## Oryza sativa Os01g0693800, threonine synthase

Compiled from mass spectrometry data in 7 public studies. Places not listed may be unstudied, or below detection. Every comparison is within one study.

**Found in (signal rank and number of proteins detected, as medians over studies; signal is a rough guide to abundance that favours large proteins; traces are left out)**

seed | no. 670 of 6000 (1 study)
leaf | no. 970 of 7700 (4 studies, 500 to 1700)
cultured cells | no. 560 of 1900 (1 study)
shoot | no. 1100 of 4300 (1 study)
seedling | no. 1300 of 4200 (1 study)
shoot (Oryza sativa with Rhizoctonia solani) | no. 1300 of 4300 (1 study)